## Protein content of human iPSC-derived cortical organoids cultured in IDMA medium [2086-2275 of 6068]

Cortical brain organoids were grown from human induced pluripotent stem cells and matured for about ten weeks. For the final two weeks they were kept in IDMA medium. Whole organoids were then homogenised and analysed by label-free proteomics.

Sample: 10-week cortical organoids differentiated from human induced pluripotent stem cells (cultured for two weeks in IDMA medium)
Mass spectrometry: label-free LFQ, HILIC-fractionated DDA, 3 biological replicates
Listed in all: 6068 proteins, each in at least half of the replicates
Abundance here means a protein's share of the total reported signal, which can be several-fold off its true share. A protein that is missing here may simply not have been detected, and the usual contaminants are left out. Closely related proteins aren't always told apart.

2086. MRAS – Ras-related protein M-Ras [O14807] | 71 ppm
2087. STX6 – Syntaxin-6 [O43752] | 71 ppm
2088. NUP54 – Nucleoporin p54 [Q7Z3B4] | 71 ppm
2089. FECH – Ferrochelatase, mitochondrial [P22830] | 71 ppm
2090. DHTKD1 – 2-oxoadipate dehydrogenase complex component E1 [Q96HY7] | 71 ppm
2091. DAG1 – Dystroglycan 1 [Q14118] | 71 ppm
2092. ACP2 – Lysosomal acid phosphatase [P11117] | 71 ppm
2093. HPF1 – Histone PARylation factor 1 [Q9NWY4] | 71 ppm
2094. TENM1 – Teneurin-1 [Q9UKZ4] | 71 ppm
2095. AIMP2 – Aminoacyl tRNA synthase complex-interacting multifunctional protein 2 [Q13155] | 71 ppm
2096. RPS27 – Small ribosomal subunit protein eS27 [P42677] | 71 ppm
2097. DDHD2 – Triacylglycerol hydrolase DDHD2 [O94830] | 71 ppm
2098. RPRD2 – Regulation of nuclear pre-mRNA domain-containing protein 2 [Q5VT52] | 71 ppm
2099. NAXD – ATP-dependent (S)-NAD(P)H-hydrate dehydratase [Q8IW45] | 71 ppm
2100. WDR82 – WD repeat-containing protein 82 [Q6UXN9] | 71 ppm
2101. STRIP1 – Striatin-interacting protein 1 [Q5VSL9] | 71 ppm
2102. PLPBP – Pyridoxal phosphate homeostasis protein [O94903] | 70 ppm
2103. KIFBP – KIF-binding protein [Q96EK5] | 70 ppm
2104. VCL – Vinculin [P18206] | 70 ppm
2105. GOPC – Golgi-associated PDZ and coiled-coil motif-containing protein [Q9HD26] | 70 ppm
2106. SOS1 – Son of sevenless homolog 1 [Q07889] | 70 ppm
2107. PDS5A – Sister chromatid cohesion protein PDS5 homolog A [Q29RF7] | 70 ppm
2108. FAU – Ubiquitin-like FUBI-ribosomal protein eS30 fusion protein [P62861] | 70 ppm
2109. SCYL2 – SCY1-like protein 2 [Q6P3W7] | 70 ppm
2110. ELMO2 – Engulfment and cell motility protein 2 [Q96JJ3] | 70 ppm
2111. ARHGEF11 – Rho guanine nucleotide exchange factor 11 [O15085] | 70 ppm
2112. DBT – Lipoamide acyltransferase component of branched-chain alpha-keto acid dehydrogenase complex, mitochondrial [P11182] | 70 ppm
2113. WNK2 – Serine/threonine-protein kinase WNK2 [Q9Y3S1] | 70 ppm
2114. ACTN2 – Alpha-actinin-2 [P35609] | 70 ppm
2115. EHBP1 – EH domain-binding protein 1 [Q8NDI1] | 70 ppm
2116. EIPR1 – EARP and GARP complex-interacting protein 1 [Q53HC9] | 70 ppm
2117. RPRD1B – Regulation of nuclear pre-mRNA domain-containing protein 1B [Q9NQG5] | 70 ppm
2118. TBC1D10B – TBC1 domain family member 10B [Q4KMP7] | 70 ppm
2119. LANCL1 – Glutathione S-transferase LANCL1 [O43813] | 70 ppm
2120. PRNP – Major prion protein [P04156] | 69 ppm
2121. SHANK2 – SH3 and multiple ankyrin repeat domains protein 2 [Q9UPX8] | 69 ppm
2122. NARS2 – Asparaginyl-tRNA synthetase [Q96I59] | 69 ppm
2123. ACSS2 – Acetyl-coenzyme A synthetase, cytoplasmic [Q9NR19] | 69 ppm
2124. CEP170B – Centrosomal protein of 170 kDa protein B [Q9Y4F5] | 69 ppm
2125. BAIAP2 – BAR/IMD domain-containing adapter protein 2 [Q9UQB8] | 69 ppm
2126. AARSD1 – Alanyl-tRNA editing protein Aarsd1 [Q9BTE6] | 69 ppm
2127. CISD1 – CDGSH iron-sulfur domain-containing protein 1 [Q9NZ45] | 69 ppm
2128. BCL2L13 – Bcl-2-like protein 13 [Q9BXK5] | 69 ppm
2129. EHD3 – EH domain-containing protein 3 [Q9NZN3] | 69 ppm
2130. CUL2 – Cullin-2 [Q13617] | 69 ppm
2131. NMT2 – Glycylpeptide N-tetradecanoyltransferase 2 [O60551] | 69 ppm
2132. NFIB – Nuclear factor 1 B-type [O00712] | 69 ppm
2133. VANGL2 – Vang-like protein 2 [Q9ULK5] | 69 ppm
2134. GGT7 – Glutathione hydrolase 7 [Q9UJ14] | 69 ppm
2135. VPS51 – Vacuolar protein sorting-associated protein 51 homolog [Q9UID3] | 68 ppm
2136. GBF1 – Golgi-specific brefeldin A-resistance guanine nucleotide exchange factor 1 [Q92538] | 68 ppm
2137. GSDME – Gasdermin-E [O60443] | 68 ppm
2138. USP22 – Ubiquitin carboxyl-terminal hydrolase 22 [Q9UPT9] | 68 ppm
2139. CASKIN1 – Caskin-1 [Q8WXD9] | 68 ppm
2140. CCDC47 – PAT complex subunit CCDC47 [Q96A33] | 68 ppm
2141. SGTA – Small glutamine-rich tetratricopeptide repeat-containing protein alpha [O43765] | 68 ppm
2142. RANBP3 – Ran-binding protein 3 [Q9H6Z4] | 68 ppm
2143. TMEM106B – Transmembrane protein 106B [Q9NUM4] | 68 ppm
2144. PRPS2 – Ribose-phosphate pyrophosphokinase 2 [P11908] | 68 ppm
2145. MAP2K1 – Dual specificity mitogen-activated protein kinase kinase 1 [Q02750] | 68 ppm
2146. ASNS – Asparagine synthetase [glutamine-hydrolyzing] [P08243] | 68 ppm
2147. TRIM36 – E3 ubiquitin-protein ligase TRIM36 [Q9NQ86] | 68 ppm
2148. PKNOX1 – Homeobox protein PKNOX1 [P55347] | 68 ppm, detected in 2 of 3
2149. PFDN6 – Prefoldin subunit 6 [O15212] | 68 ppm
2150. PNPT1 – Polyribonucleotide nucleotidyltransferase 1, mitochondrial [Q8TCS8] | 68 ppm
2151. VPS33A – Vacuolar protein sorting-associated protein 33A [Q96AX1] | 68 ppm
2152. NUDT1 – Oxidized purine nucleoside triphosphate hydrolase [P36639] | 67 ppm
2153. TRAPPC8 – Trafficking protein particle complex subunit 8 [Q9Y2L5] | 67 ppm
2154. PFDN2 – Prefoldin subunit 2 [Q9UHV9] | 67 ppm
2155. ATRX – Transcriptional regulator ATRX [P46100] | 67 ppm
2156. IMPDH1 – Inosine-5'-monophosphate dehydrogenase 1 [P20839] | 67 ppm
2157. DHRS7 – Dehydrogenase/reductase SDR family member 7 [Q9Y394] | 67 ppm
2158. ATP8A2 – Phospholipid-transporting ATPase IB [Q9NTI2] | 67 ppm
2159. PTMS – Parathymosin [P20962] | 67 ppm
2160. ANKRD44 – Serine/threonine-protein phosphatase 6 regulatory ankyrin repeat subunit B [Q8N8A2] | 67 ppm
2161. PRKAR1A – cAMP-dependent protein kinase type I-alpha regulatory subunit [P10644] | 67 ppm
2162. CCDC90B – Coiled-coil domain-containing protein 90B, mitochondrial [Q9GZT6] | 67 ppm
2163. RTF1 – RNA polymerase-associated protein RTF1 homolog [Q92541] | 67 ppm
2164. MTREX – Exosome RNA helicase MTR4 [P42285] | 67 ppm
2165. AKT3 – RAC-gamma serine/threonine-protein kinase [Q9Y243] | 67 ppm
2166. SMPD3 – Sphingomyelin phosphodiesterase 3 [Q9NY59] | 67 ppm
2167. LBR – Delta(14)-sterol reductase LBR [Q14739] | 67 ppm
2168. NUMBL – Numb-like protein [Q9Y6R0] | 67 ppm
2169. AKR1D1 – Aldo-keto reductase family 1 member D1 [P51857] | 67 ppm
2170. GAMT – Guanidinoacetate N-methyltransferase [Q14353] | 67 ppm
2171. MMS19 – MMS19 nucleotide excision repair protein homolog [Q96T76] | 67 ppm
2172. ANKRD50 – Ankyrin repeat domain-containing protein 50 [Q9ULJ7] | 67 ppm
2173. SLC30A9 – Proton-coupled zinc antiporter SLC30A9, mitochondrial [Q6PML9] | 67 ppm
2174. ADK – Adenosine kinase [P55263] | 67 ppm
2175. SMAP1 – Stromal membrane-associated protein 1 [Q8IYB5] | 67 ppm
2176. NCSTN – Nicastrin [Q92542] | 66 ppm
2177. EIF2B3 – Translation initiation factor eIF2B subunit gamma [Q9NR50] | 66 ppm
2178. DTD1 – D-aminoacyl-tRNA deacylase 1 [Q8TEA8] | 66 ppm
2179. PPP6R2 – Serine/threonine-protein phosphatase 6 regulatory subunit 2 [O75170] | 66 ppm
2180. SMARCD1 – SWI/SNF-related matrix-associated actin-dependent regulator of chromatin subfamily D member 1 [Q96GM5] | 66 ppm
2181. CPSF2 – Cleavage and polyadenylation specificity factor subunit 2 [Q9P2I0] | 66 ppm
2182. ROBO2 – Roundabout homolog 2 [Q9HCK4] | 66 ppm
2183. COX5B – Cytochrome c oxidase subunit 5B, mitochondrial [P10606] | 66 ppm
2184. PYM1 – Partner of Y14 and mago [Q9BRP8] | 66 ppm
2185. EPHA4 – Ephrin type-A receptor 4 [P54764] | 66 ppm
2186. COMT – Catechol O-methyltransferase [P21964] | 66 ppm
2187. POLDIP2 – Polymerase delta-interacting protein 2 [Q9Y2S7] | 66 ppm
2188. MCM6 – DNA replication licensing factor MCM6 [Q14566] | 66 ppm
2189. SACM1L – Phosphatidylinositol-3-phosphatase SAC1 [Q9NTJ5] | 66 ppm
2190. CLPP – ATP-dependent Clp protease proteolytic subunit, mitochondrial [Q16740] | 66 ppm
2191. PDE1A – Dual specificity calcium/calmodulin-dependent 3',5'-cyclic nucleotide phosphodiesterase 1A [P54750] | 66 ppm
2192. RNF20 – E3 ubiquitin-protein ligase BRE1A [Q5VTR2] | 66 ppm
2193. SBDS – Ribosome maturation protein SBDS [Q9Y3A5] | 66 ppm
2194. FMR1 – Fragile X messenger ribonucleoprotein 1 [Q06787] | 66 ppm
2195. CDC42EP4 – Cdc42 effector protein 4 [Q9H3Q1] | 66 ppm
2196. SMARCB1 – SWI/SNF-related matrix-associated actin-dependent regulator of chromatin subfamily B member 1 [Q12824] | 66 ppm
2197. MGLL – Monoglyceride lipase [Q99685] | 66 ppm
2198. FAM171B – Protein FAM171B [Q6P995] | 66 ppm
2199. EPN2 – Epsin-2 [O95208] | 66 ppm
2200. MVK – Mevalonate kinase [Q03426] | 66 ppm
2201. RAB2B – Ras-related protein Rab-2B [Q8WUD1] | 66 ppm
2202. ACTL6A – Actin-like protein 6A [O96019] | 65 ppm
2203. CYFIP1 – Cytoplasmic FMR1-interacting protein 1 [Q7L576] | 65 ppm
2204. POFUT1 – GDP-fucose protein O-fucosyltransferase 1 [Q9H488] | 65 ppm
2205. NBAS – NBAS subunit of NRZ tethering complex [A2RRP1] | 65 ppm
2206. POU3F2 – POU domain, class 3, transcription factor 2 [P20265] | 65 ppm
2207. CSDC2 – Cold shock domain-containing protein C2 [Q9Y534] | 65 ppm
2208. BRD4 – Bromodomain-containing protein 4 [O60885] | 65 ppm
2209. CBL – E3 ubiquitin-protein ligase CBL [P22681] | 65 ppm
2210. MCM7 – DNA replication licensing factor MCM7 [P33993] | 65 ppm
2211. CPT2 – Carnitine O-palmitoyltransferase 2, mitochondrial [P23786] | 65 ppm
2212. MCCC2 – Methylcrotonoyl-CoA carboxylase beta chain, mitochondrial [Q9HCC0] | 65 ppm
2213. NDUFB4 – NADH dehydrogenase [ubiquinone] 1 beta subcomplex subunit 4 [O95168] | 65 ppm
2214. BDH2 – Dehydrogenase/reductase SDR family member 6 [Q9BUT1] | 65 ppm
2215. PLBD2 – Putative phospholipase B-like 2 [Q8NHP8] | 65 ppm
2216. PACSIN1 – Protein kinase C and casein kinase substrate in neurons protein 1 [Q9BY11] | 65 ppm
2217. HNRNPAB – Heterogeneous nuclear ribonucleoprotein A/B [Q99729] | 65 ppm
2218. COPS7B – COP9 signalosome complex subunit 7b [Q9H9Q2] | 65 ppm
2219. APLP1 – Amyloid beta precursor like protein 1 [P51693] | 65 ppm
2220. COX6C – Cytochrome c oxidase subunit 6C [P09669] | 64 ppm
2221. PHIP – PH-interacting protein [Q8WWQ0] | 64 ppm
2222. SGIP1 – SH3-containing GRB2-like protein 3-interacting protein 1 [Q9BQI5] | 64 ppm
2223. THSD7A – Thrombospondin type-1 domain-containing protein 7A [Q9UPZ6] | 64 ppm
2224. ELAVL4 – ELAV-like protein 4 [P26378] | 64 ppm
2225. ARHGAP33 – Rho GTPase-activating protein 33 [O14559] | 64 ppm
2226. LAMP2 – Lysosome-associated membrane glycoprotein 2 [P13473] | 64 ppm
2227. GGCT – Gamma-glutamylcyclotransferase [O75223] | 64 ppm
2228. ABI1 – Abl interactor 1 [Q8IZP0] | 64 ppm
2229. MRPS27 – Small ribosomal subunit protein mS27 [Q92552] | 64 ppm
2230. ADPRS – ADP-ribosylhydrolase ARH3 [Q9NX46] | 64 ppm
2231. HAX1 – HCLS1-associated protein X-1 [O00165] | 64 ppm
2232. SEC23IP – SEC23-interacting protein [Q9Y6Y8] | 64 ppm
2233. AGAP2 – Arf-GAP with GTPase, ANK repeat and PH domain-containing protein 2 [Q99490] | 64 ppm
2234. ARSA – Arylsulfatase A [P15289] | 64 ppm
2235. B4DLN1 – Mitochondrial dicarboxylate carrier | 64 ppm
2236. MRPS10 – Small ribosomal subunit protein uS10m [P82664] | 64 ppm
2237. MTCH1 – Mitochondrial carrier homolog 1 [Q9NZJ7] | 64 ppm
2238. B3GAT3 – Galactosylgalactosylxylosylprotein 3-beta-glucuronosyltransferase 3 [O94766] | 63 ppm
2239. XRCC1 – DNA repair protein XRCC1 [P18887] | 63 ppm
2240. POMGNT2 – Protein O-linked-mannose beta-1,4-N-acetylglucosaminyltransferase 2 [Q8NAT1] | 63 ppm
2241. KALRN – Kalirin [O60229] | 63 ppm
2242. TP53I11 – Tumor protein p53-inducible protein 11 [E9PIK4] | 63 ppm
2243. CHD2 – Chromodomain-helicase-DNA-binding protein 2 [O14647] | 63 ppm
2244. MYL6 – Myosin light polypeptide 6 [P60660] | 63 ppm
2245. STRN – Striatin [O43815] | 63 ppm
2246. RAP1GAP – Rap1 GTPase-activating protein 1 [P47736] | 63 ppm
2247. PBRM1 – Protein polybromo-1 [Q86U86] | 63 ppm
2248. ATXN2 – Ataxin 2 [A0A5F9ZI57] | 63 ppm
2249. AP3S1 – AP-3 complex subunit sigma-1 [Q92572] | 63 ppm
2250. ARG2 – Arginase-2, mitochondrial [P78540] | 63 ppm
2251. GMDS – GDP-mannose 4,6 dehydratase [O60547] | 63 ppm
2252. PHF2 – Lysine-specific demethylase PHF2 [O75151] | 63 ppm
2253. IDH3G – Isocitrate dehydrogenase [NAD] subunit gamma, mitochondrial [P51553] | 63 ppm
2254. IGF2BP1 – Insulin-like growth factor 2 mRNA-binding protein 1 [Q9NZI8] | 63 ppm
2255. GAN – Gigaxonin [Q9H2C0] | 63 ppm
2256. ZRANB2 – Zinc finger Ran-binding domain-containing protein 2 [O95218] | 63 ppm
2257. ME3 – NADP-dependent malic enzyme, mitochondrial [Q16798] | 63 ppm
2258. SARS2 – Serine--tRNA ligase, mitochondrial [Q9NP81] | 63 ppm
2259. BCAS2 – Pre-mRNA-splicing factor SPF27 [O75934] | 63 ppm
2260. TECPR1 – Tectonin beta-propeller repeat-containing protein 1 [Q7Z6L1] | 63 ppm
2261. ALDH4A1 – Delta-1-pyrroline-5-carboxylate dehydrogenase, mitochondrial [P30038] | 63 ppm
2262. ASH2L – Set1/Ash2 histone methyltransferase complex subunit ASH2 [Q9UBL3] | 63 ppm
2263. CPD – Carboxypeptidase D [O75976] | 63 ppm
2264. C1orf198 – Uncharacterized protein C1orf198 [Q9H425] | 62 ppm
2265. EIF3K – Eukaryotic translation initiation factor 3 subunit K [Q9UBQ5] | 62 ppm
2266. TMEM70 – Transmembrane protein 70, mitochondrial [Q9BUB7] | 62 ppm
2267. UBXN1 – UBX domain-containing protein 1 [Q04323] | 62 ppm
2268. G3BP1 – Ras GTPase-activating protein-binding protein 1 [Q13283] | 62 ppm
2269. MACROD2 – ADP-ribose glycohydrolase MACROD2 [A1Z1Q3] | 62 ppm
2270. DCC – Netrin receptor DCC [P43146] | 62 ppm
2271. PLCD1 – 1-phosphatidylinositol 4,5-bisphosphate phosphodiesterase delta-1 [P51178] | 62 ppm
2272. BZW1 – eIF5-mimic protein 2 [Q7L1Q6] | 62 ppm
2273. NDUFA6 – NADH dehydrogenase [ubiquinone] 1 alpha subcomplex subunit 6 [P56556] | 62 ppm
2274. RABL6 – Rab-like protein 6 [Q3YEC7] | 62 ppm
2275. FAM162A – Protein FAM162A [Q96A26] | 62 ppm